**TM9SF1 – Transmembrane 9 superfamily member 1, Homo sapiens (entries 1 to 225 of 451)**

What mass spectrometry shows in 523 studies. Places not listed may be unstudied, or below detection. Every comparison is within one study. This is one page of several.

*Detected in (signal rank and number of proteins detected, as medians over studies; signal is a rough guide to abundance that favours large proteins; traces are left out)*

• prostate cancer organoids [rank 880 of 7100 (1 study)]
• proximal tubular epithelial cells [rank 1300 of 6400 (1 study)]
• SCC-25 cells [rank 930 of 3300 (1 study)]
• TT cells [rank 1500 of 8100 (1 study)]
• kidney tubular epithelial cells [rank 1700 of 9200 (1 study)]
• LS1034 cells [rank 1600 of 7900 (1 study)]
• BT-20 cells [rank 1700 of 8100 (1 study)]
• liver sinusoidal endothelial cells [rank 1500 of 6800 (1 study)]
• hepatic stellate cells [rank 1500 of 6400 (1 study)]
• SU.86.86 cells [rank 1700 of 7900 (1 study)]
• Huh7 cells (Homo sapiens with Severe acute respiratory syndrome coronavirus 2) [rank 1700 of 7600 (1 study)]
• N/TERT-1 keratinocytes [rank 1700 of 6900 (1 study)]
• Huh7 cells (Homo sapiens with MERS coronavirus) [rank 1700 of 6900 (1 study)]
• COR-L24 cells [rank 2000 of 8500 (1 study)]
• iPSC-derived astrocytes [rank 1800 of 6900 (3 studies, 1700 to 2600)]
• HepG2 cells [rank 1700 of 6200 (17 studies, middle half 1400 to 2300)]
• valve interstitial cells [rank 1900 of 7600 (1 study)]
• Flp-In T-REx 293 cells [rank 2000 of 8300 (1 study)]
• cultured cancer cells [rank 2000 of 8300 (1 study)]
• urothelial tumor cells [rank 1400 of 3700 (1 study)]
• MelJuSo cells [rank 1900 of 6700 (1 study)]
• podocytes [rank 1200 of 2900 (1 study)]
• differentiated neurons [rank 1300 of 3200 (1 study)]
• LNCaP AI cells [rank 1900 of 6700 (1 study)]
• granulosa cells [rank 1600 of 4600 (3 studies, 720 to 1700)]
• HSMM-C3 cells [rank 1500 of 4100 (1 study)]
• H4 cells [rank 1700 of 5100 (1 study)]
• DKFZ-BT66 cells [rank 1800 of 5700 (1 study)]
• oral squamous cell carcinoma [rank 1600 of 4600 (1 study)]
• bile duct [rank 1600 of 4600 (1 study)]
• Huh7 cells [rank 2100 of 7500 (8 studies, middle half 1700 to 3700)]
• HaCaT cells [rank 2100 of 7100 (4 studies, 1200 to 3100)]
• exocrine pancreas [rank 1900 of 5800 (2 studies, 1600 to 2200)]
• LNCaP cells [rank 2000 of 6000 (7 studies, 900 to 3500)]
• NCI-H660 cells [rank 2500 of 9500 (1 study)]
• articular chondrocytes [rank 2200 of 7200 (1 study)]
• Ewing sarcoma cells [rank 2200 of 7300 (1 study)]
• pancreatic islets [rank 2200 of 6900 (1 study)]
• ARPE-19 cells [rank 2100 of 6600 (2 studies, 2000 to 2300)]
• Calu-3 cells [rank 2300 of 7400 (2 studies, 1500 to 3000)]
• intestinal organoid monolayers (Homo sapiens with microbial community) [rank 2100 of 6300 (1 study)]
• dermal fibroblasts [rank 2000 of 5800 (5 studies, 1300 to 2900)]
• HepAD38 cells [rank 1800 of 4400 (1 study)]
• Caco-2 cells (Homo sapiens with Severe acute respiratory syndrome coronavirus 2) [rank 2300 of 7400 (1 study)]
• embryoid bodies [rank 2300 of 7200 (1 study)]
• HUVEC-CS cells [rank 2100 of 5900 (1 study)]
• LS180 cells [rank 2800 of 11000 (1 study)]
• Hs 578T cells [rank 2100 of 5800 (1 study)]
• U-87 MG cells [rank 2400 of 7900 (2 studies, 2100 to 2700)]
• pericytes [rank 2200 of 6500 (1 study)]
• GAMG cells [rank 2300 of 7000 (2 studies, 1900 to 2700)]
• 1321N1 cells [rank 2900 of 11000 (1 study)]
• germinal vesicle oocytes [rank 2100 of 6000 (1 study)]
• foreskin fibroblasts [rank 2000 of 5100 (2 studies)]
• Huh-7 Lunet cells [rank 1500 of 2700 (1 study)]
• blood outgrowth endothelial cells [rank 2600 of 8300 (1 study)]
• RH36 cells [rank 1900 of 4300 (1 study)]
• urothelial tumoroids [rank 1800 of 3800 (1 study)]
• Huh7 cells (Homo sapiens with SARS coronavirus) [rank 2300 of 6500 (1 study)]
• differentiated neural progenitor cells [rank 2200 of 5900 (1 study)]
• AGS cells [rank 2100 of 5300 (3 studies, 2000 to 2600)]
• liver endothelial cells [rank 2600 of 8400 (1 study)]
• THP-1 macrophages [rank 2100 of 5500 (3 studies, 2000 to 3500)]
• lung tumor [rank 1700 of 3500 (3 studies, 1700 to 2700)]
• BxPC-3 cells [rank 1700 of 3400 (2 studies)]
• MDA-MB-468 cells [rank 2700 of 8800 (2 studies, 2400 to 3000)]
• H441 cells [rank 2600 of 7600 (3 studies, 2000 to 2800)]
• esophagus [rank 1800 of 3800 (2 studies, 1100 to 2600)]
• D283 Med cells [rank 2900 of 9600 (1 study)]
• pancreas [rank 2300 of 6200 (3 studies, 1900 to 3300)]
• astrocytes [rank 2200 of 5600 (1 study)]
• keratinocytes [rank 1900 of 4300 (3 studies, 1600 to 2900)]
• A549 cells [rank 2500 of 7300 (18 studies, middle half 2000 to 3800)]
• A549-ACE2 cells [rank 2300 of 5700 (1 study)]
• astrocytes (Homo sapiens with Human immunodeficiency virus 1 with Severe acute respiratory syndrome coronavirus 2) [rank 2200 of 5600 (1 study)]
• 293T cells [rank 2600 of 7600 (1 study)]
• craniopharyngioma [rank 1800 of 3600 (1 study)]
• hepatocyte-like cells [rank 1700 of 3300 (1 study)]
• astrocytes (Homo sapiens with Severe acute respiratory syndrome coronavirus 2) [rank 2300 of 5600 (1 study)]
• jejunal enterocytes [rank 2400 of 6200 (1 study)]
• 3D bone model [rank 1800 of 3300 (1 study)]
• MCF7 cells [rank 2200 of 5400 (18 studies, middle half 1400 to 2800)]
• 293T cells (Homo sapiens with Severe acute respiratory syndrome coronavirus 2) [rank 2600 of 7600 (1 study)]
• Calu-3 cells (Homo sapiens with Severe acute respiratory syndrome coronavirus 2) [rank 2600 of 7400 (4 studies, 1900 to 3900)]
• A549-ACE2 cells (Homo sapiens with Severe acute respiratory syndrome-related coronavirus) [rank 2300 of 5700 (1 study)]
• limbal epithelial stem cells [rank 2000 of 4100 (1 study)]
• neutrophils [rank 1700 of 2900 (1 study)]
• Capan-2 cells [rank 2200 of 4900 (1 study)]
• JHOC-5 cells [rank 2600 of 6900 (2 studies, 2300 to 2900)]
• gastric cancer cell lines [rank 2700 of 7500 (1 study)]
• KYSE-270 cells [rank 2800 of 8300 (1 study)]
• enteroids [rank 2500 of 6300 (1 study)]
• KM12L4a cells [rank 2400 of 5600 (1 study)]
• intermediate monocytes [rank 2000 of 4100 (1 study)]
• A549 cells (Homo sapiens with Influenza A virus) [rank 3000 of 8800 (2 studies, 2700 to 3200)]
• bladder cancer cell lines [rank 2200 of 4900 (1 study)]
• SK-MEL-28 cells [rank 3300 of 11000 (1 study)]
• pericytes (Homo sapiens with Severe acute respiratory syndrome coronavirus 2) [rank 2600 of 6500 (1 study)]
• breast tumor [rank 2200 of 4600 (3 studies, 1500 to 2200)]
• VM-Cub-1 cells [rank 1600 of 2400 (1 study)]
• pericytes (Homo sapiens with Human immunodeficiency virus 1 with Severe acute respiratory syndrome coronavirus 2) [rank 2600 of 6500 (1 study)]
• PC-3 cells [rank 2700 of 7200 (6 studies, 1200 to 3900)]
• naive pluripotent stem cells [rank 2100 of 4300 (1 study)]
• placenta barrier model [rank 2700 of 7000 (1 study)]
• KM12C cells [rank 2700 of 6800 (1 study)]
• macrophages [rank 2000 of 3600 (2 studies, 1300 to 2600)]
• RKO cells [rank 2800 of 7100 (4 studies, 2200 to 4600)]
• iPSC-derived retinal pigment epithelium [rank 2900 of 7600 (1 study)]
• trophectoderm stem cells [rank 1800 of 3000 (1 study)]
• HFF-1 cells [rank 2800 of 7200 (2 studies, 2600 to 3000)]
• SW1990 cells [rank 2800 of 7000 (1 study)]
• DAOY cells [rank 2500 of 5900 (2 studies, 2300 to 2800)]
• Caco-2 cells [rank 2400 of 5200 (3 studies, 2400 to 2500)]
• hepatocytes [rank 2300 of 4800 (2 studies, 1600 to 3000)]
• KURAMOCHI cells [rank 2400 of 5100 (1 study)]
• A549-ACE2 cells (Homo sapiens with Severe acute respiratory syndrome coronavirus 2) [rank 2500 of 5700 (1 study)]
• kidney endothelial cells [rank 3100 of 8500 (1 study)]
• NUGC-4 cells [rank 1600 of 2300 (1 study)]
• KM12SM cells [rank 2700 of 6700 (1 study)]
• pancreatic stroma [rank 2400 of 5300 (1 study)]
• HT-1080 cells [rank 2600 of 6100 (2 studies, 2500 to 2700)]
• BT-549 cells [rank 2800 of 7200 (2 studies, 2600 to 3100)]
• monocyte-derived macrophages [rank 2400 of 5000 (4 studies, 900 to 3000)]
• aortic endothelial cells [rank 3100 of 8600 (1 study)]
• pancreatic tumor epithelium [rank 1900 of 3200 (1 study)]
• HPAF-II cells [rank 2400 of 4900 (1 study)]
• CuFi-5 cells [rank 2100 of 3700 (1 study)]
• liver spheroids [rank 2600 of 5900 (1 study)]
• colorectal tumor [rank 3000 of 8000 (2 studies, 2800 to 3300)]
• cardiac endothelial cells [rank 3100 of 8400 (1 study)]
• prefrontal cortex [rank 3100 of 8500 (1 study)]
• NB1 cells [rank 3100 of 8300 (2 studies, 2800 to 3500)]
• hepatic progenitor cells [rank 2000 of 3400 (1 study)]
• lung endothelial cells [rank 3200 of 8500 (1 study)]
• SNU-C5 cells (Homo sapiens with Escherichia coli) [rank 3300 of 9100 (1 study)]
• brain endothelial cells [rank 3200 of 8500 (1 study)]
• exocrine pancreas parenchyma [rank 2600 of 5900 (1 study)]
• myospheres [rank 1700 of 2500 (1 study)]
• fibroblasts [rank 2800 of 6800 (5 studies, 1900 to 4600)]
• HUVEC [rank 3200 of 8500 (3 studies, 3000 to 3600)]
• HCCLM3 cells [rank 2600 of 5800 (1 study)]
• SUM159PT cells [rank 2700 of 5800 (2 studies, 2300 to 3000)]
• cancer-associated fibroblasts [rank 2800 of 6700 (2 studies, 2600 to 3100)]
• intestinal epithelial cell monolayers [rank 2600 of 5500 (1 study)]
• SiHa cells (Homo sapiens with Human papillomavirus type 16) [rank 2200 of 3900 (1 study)]
• SNU-C5 cells [rank 3100 of 8000 (1 study)]
• patient-derived tumoroids [rank 2900 of 6600 (1 study)]
• mesenchymal stem cells [rank 2000 of 3300 (3 studies, 1300 to 4000)]
• neuroepithelial stem cells [rank 2000 of 3200 (1 study)]
• SaOS-2 cells [rank 2900 of 7000 (1 study)]
• LS174T cells [rank 2700 of 6000 (1 study)]
• OE33 cells [rank 2600 of 5500 (1 study)]
• induced hepatocytes [rank 2700 of 5900 (1 study)]
• jejunal enteroids [rank 2900 of 6700 (1 study)]
• NCH82 cells [rank 1800 of 2600 (1 study)]
• liver [rank 2500 of 5100 (9 studies, middle half 2300 to 3500)]
• skin fibroblasts [rank 2400 of 4500 (4 studies, 1300 to 2700)]
• OVCAR-3 cells [rank 3300 of 8700 (2 studies, 3200 to 3400)]
• RD cells [rank 3100 of 7700 (2 studies, 2300 to 3900)]
• KM12 cells [rank 2900 of 6700 (1 study)]
• DLD-1 cells [rank 3400 of 9300 (2 studies, 2800 to 4100)]
• MCF7-TR cells [rank 2000 of 3100 (1 study)]
• MCF7 and T47D cells [rank 3100 of 7400 (1 study)]
• cholangiocytes [rank 3100 of 7500 (1 study)]
• cardiac fibroblasts [rank 2300 of 3900 (1 study)]
• DKFZ-BT40 cells [rank 2700 of 5600 (1 study)]
• CD4+ T cells [rank 3200 of 7700 (2 studies, 2700 to 3600)]
• HFF-1 cells (Homo sapiens with Human betaherpesvirus 5) [rank 2600 of 5100 (1 study)]
• LX-2 cells [rank 3100 of 7300 (2 studies, 2700 to 3500)]
• OE19 cells [rank 2100 of 3200 (1 study)]
• 2102Ep cells [rank 2100 of 3200 (1 study)]
• NCI-H2030 cells [rank 2900 of 6500 (2 studies, 2800 to 3000)]
• sperm [rank 2600 of 5000 (3 studies, 1100 to 2800)]
• retinal pigment epithelium [rank 3100 of 7100 (1 study)]
• RPE1 cells [rank 2600 of 5100 (2 studies, 2400 to 2800)]
• TEX cells [rank 3000 of 6800 (1 study)]
• CD4+ CAR-T cells [rank 2600 of 5100 (1 study)]
• meibomian gland carcinoma cells [rank 2300 of 3800 (1 study)]
• HT-29 cells [rank 3400 of 8300 (4 studies, 2200 to 4200)]
• endothelial colony forming cells [rank 3400 of 8300 (1 study)]
• MCF10A cells [rank 3100 of 7200 (3 studies, 3000 to 3600)]
• 22Rv1 cells [rank 2900 of 6300 (4 studies, 2500 to 3300)]
• N/TERT keratinocytes [rank 2500 of 4700 (1 study)]
• KGN cells [rank 2500 of 4600 (2 studies, 2200 to 2800)]
• kidney [rank 2500 of 4500 (3 studies, 1500 to 2700)]
• kidney organoids [rank 2400 of 4200 (1 study)]
• T47D cells [rank 3000 of 6400 (2 studies, 2800 to 3200)]
• bone marrow mesenchymal stem cells [rank 2400 of 4000 (1 study)]
• prostate cancer cells [rank 3400 of 8400 (2 studies, 3400 to 3500)]
• WM239A cells [rank 3200 of 7200 (1 study)]
• ovarian carcinoma [rank 2500 of 4400 (1 study)]
• VCaP cells [rank 3000 of 6300 (2 studies, 2600 to 3400)]
• NCI-H1975 cells [rank 3400 of 7900 (1 study)]
• MDA-MB-231 cells [rank 2700 of 5000 (20 studies, middle half 2100 to 3000)]
• nasal epithelium ALI culture (Homo sapiens with Severe acute respiratory syndrome coronavirus 2) [rank 2500 of 4300 (1 study)]
• SW480 cells [rank 3400 of 7900 (5 studies, 2800 to 4400)]
• colon mucosa [rank 2600 of 4600 (2 studies, 1900 to 3300)]
• 2-cell embryo [rank 3000 of 6100 (1 study)]
• OV231 cells [rank 3300 of 7200 (1 study)]
• cancer cell lines [rank 3200 of 6600 (1 study)]
• nasal epithelium ALI culture [rank 2600 of 4300 (1 study)]
• hepatocyte spheroids [rank 2200 of 3200 (1 study)]
• HaCaT cells (Homo sapiens with Human alphaherpesvirus 1) [rank 3000 of 5800 (1 study)]
• PNT1A cells [rank 2900 of 5300 (1 study)]
• adrenal gland [rank 3100 of 6300 (3 studies, 2500 to 4000)]
• DU145 cells [rank 3100 of 6200 (2 studies, 2900 to 3300)]
• microglia [rank 3400 of 7200 (1 study)]
• CD8+ CAR-T cells [rank 3200 of 6400 (1 study)]
• OVCAR-8 cells [rank 2700 of 4400 (2 studies, 1500 to 3800)]
• colon [rank 2700 of 4400 (2 studies, 2500 to 2800)]
• pleura [rank 3000 of 5500 (1 study)]
• honeycomb cyst airway [rank 2400 of 3500 (1 study)]
• pancreatic neuroendocrine neoplasm [rank 3400 of 7000 (1 study)]
• SK-MEL-147 cells [rank 3600 of 8000 (1 study)]
• lung [rank 3100 of 5800 (3 studies, 1800 to 3900)]
• glioblastoma cells [rank 3800 of 8700 (2 studies, 3000 to 4600)]
• SNU-387 cells [rank 3200 of 6300 (2 studies, 2500 to 3900)]
• colon organoids [rank 3400 of 6800 (1 study)]
• AC16 cells [rank 3300 of 6500 (2 studies, 2700 to 3900)]
• lung adenocarcinoma cells [rank 3500 of 7100 (2 studies, 2600 to 4300)]
• lymphoma cell lines [rank 3900 of 9100 (1 study)]
• tumor pericytes [rank 3100 of 5600 (1 study)]
• A375 cells [rank 3400 of 6800 (7 studies, 3200 to 4700)]
• intracellular in epithelial cells (Pseudomonas aeruginosa with Homo sapiens) [rank 2700 of 4200 (1 study)]
• HEK293T cells [rank 3500 of 7200 (13 studies, middle half 3200 to 4600)]